# HMCN2 Hemicentin-2, Homo sapiens

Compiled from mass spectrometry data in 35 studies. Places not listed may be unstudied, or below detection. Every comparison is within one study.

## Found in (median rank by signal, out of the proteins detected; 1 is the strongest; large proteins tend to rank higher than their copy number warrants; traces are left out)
  blood serum — rank 240 of 440 (2 studies, 200 to 270)
  urine — rank 580 of 1700 (6 studies, 240 to 910)
  iPSC-derived neural stem cells (Homo sapiens with Zika virus) — rank 650 of 1500 (1 study)
  iPSC-derived neural stem cells (Homo sapiens with Dengue virus) — rank 720 of 1500 (1 study)
  iPSC-derived neural stem cells — rank 720 of 1500 (1 study)
  skeletal muscle — rank 1400 of 4200 (3 studies, 140 to 2600)
  cardiac organoids — rank 1700 of 6600 (1 study)
  intestine — rank 1200 of 2600 (1 study)
  heart left ventricle — rank 1300 of 2800 (2 studies, 1000 to 1500)
  interventricular septum — rank 2100 of 5400 (1 study)
  MO3.13 cells — rank 1100 of 1700 (1 study)
  temporal artery — rank 2100 of 4200 (1 study)
  occipital artery — rank 2100 of 4200 (1 study)
  IMR-32 cells — rank 1900 of 3200 (1 study)
  synovial membrane — rank 2900 of 7000 (1 study)
  soleus muscle — rank 2400 of 3600 (1 study)
  colon goblet cells — rank 3700 of 6800 (1 study)
  Burkitt lymphoma tumor — rank 3300 of 4900 (1 study)
  left atrium — rank 3400 of 5300 (1 study)
  liver spheroids — rank 4000 of 5900 (1 study)
  iPSC-derived macrophages — rank 5400 of 9100 (1 study)
  colorectal tumor — rank 6500 of 10000 (1 study)

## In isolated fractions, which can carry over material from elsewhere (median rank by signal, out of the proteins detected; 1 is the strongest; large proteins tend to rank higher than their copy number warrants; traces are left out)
  T47D cells, mitochondria — rank 160 of 2100 (1 study)
  MDA-MB-231 cells, mitochondria — rank 220 of 2100 (1 study)
  MCF-12F cells, mitochondria — rank 390 of 2100 (1 study)
  blood plasma, depleted of abundant proteins — rank 510 of 2000 (2 studies, 300 to 730)

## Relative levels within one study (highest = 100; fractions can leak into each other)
  fractions of neural stem cells: cytosol 100, whole 84, nucleus 36

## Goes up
  albumin-depleted amniotic fluid from pregnant women | about 26 weeks vs about 20 weeks of gestation | 1.9x (n=7)
  albumin-depleted amniotic fluid from pregnant women | about 31-33 weeks vs about 20 weeks of gestation | 2.9x (n=7)
  human SH-SY5Y neuroblastoma cells | retinoic acid then retinoic acid plus TPA in 10% FBS for 6 days vs undifferentiated | quantified only in high RA/TPA d6 (n=3)

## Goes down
  high-abundance-protein-depleted serum from adult humans | COVID-19 patients vs healthy controls | 1.6x (n=7)
  intestinal biopsies (ileum or colon) from newly diagnosed, treatment-naive patients and healthy controls | Crohn's disease vs healthy control | 2.3x (n=67)
  urine of adult people | CKD stage 5 vs healthy controls | 2.1x (n=6)

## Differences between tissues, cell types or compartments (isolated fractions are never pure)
  human neural stem cells | nucleus vs whole cell input | 2.3x lower (n=4)
  human neural stem cells | nucleus vs cytosol | 2.8x lower (n=4)